== PUS4 (tRNA pseudouridine synthase 4) in Saccharomyces cerevisiae ==

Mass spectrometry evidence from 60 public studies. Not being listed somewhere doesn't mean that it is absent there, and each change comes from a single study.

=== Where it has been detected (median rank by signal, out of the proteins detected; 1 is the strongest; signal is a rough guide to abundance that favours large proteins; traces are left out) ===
- cultured cells — #1400 of 3500 (57 studies, middle half 1100 to 1600)
- meiotic cells — #1800 of 2600 (1 study)

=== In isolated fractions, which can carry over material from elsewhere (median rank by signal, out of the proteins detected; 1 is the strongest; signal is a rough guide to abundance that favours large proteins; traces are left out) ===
- cultured cells, chromatin — #920 of 4000 (1 study)

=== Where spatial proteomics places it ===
- cytosol (UniProt gives nucleus and mitochondrion) — yeast cells

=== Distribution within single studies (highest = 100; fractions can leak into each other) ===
- fractions of cultured cells: cytosol 100, 3,000 g pellet 88, 1,000 g pellet 61, 6,000 g pellet 29, down to 78,000 g pellet 3

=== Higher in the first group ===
- Zeocin vs untreated, in wild-type cells, in chromatin fraction of alpha-factor G1-arrested Saccharomyces cerevisiae cells: 1.3× (n=3)
- desiccated and rehydrated soluble fraction vs total lysate, in clarified lysate of Saccharomyces cerevisiae BY4742 cells from log-phase culture: 1.5× (n=3)
- 37 °C vs 23 °C in wild type, in mitochondria isolated from Saccharomyces cerevisiae YPH499 cells: 1.7× (n=4)

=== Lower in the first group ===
- 46 °C for 30 min vs 25 °C, in soluble fraction of Saccharomyces cerevisiae cultures: quantified only in 25 °C (n=3)
- Sam37 S194E,S199E,T201E phosphomimetic mutant vs wild type, both at 37 °C, in mitochondria isolated from Saccharomyces cerevisiae YPH499 cells: 2.1× (n=4)

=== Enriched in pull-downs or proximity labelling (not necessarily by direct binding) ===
- FLAG-tagged Jlp2 pull-down vs HA-tagged Jlp2 control, in anti-FLAG pull-downs from Saccharomyces cerevisiae cells: 6.7× (n=4)